**Caenorhabditis elegans BTB/POZ domain-containing protein Y57A10B.3 (btb-14)**

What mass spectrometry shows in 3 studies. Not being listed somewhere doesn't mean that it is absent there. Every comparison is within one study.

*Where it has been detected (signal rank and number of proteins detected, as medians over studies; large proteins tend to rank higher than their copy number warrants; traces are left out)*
• whole organism | no. 3500 of 5300 (1 study)

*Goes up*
• whole adult C. elegans worms | day 5 vs day 1 of adulthood, wild type | 2.8x (n=4)
• whole adult C. elegans worms | day 15 vs day 1 of adulthood, wild type | 4.8x (n=4)

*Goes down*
• whole adult Caenorhabditis elegans worms fed E. coli HT115 | tif-1A RNAi vs control RNAi at adult day 12 | 1.6x (n=5)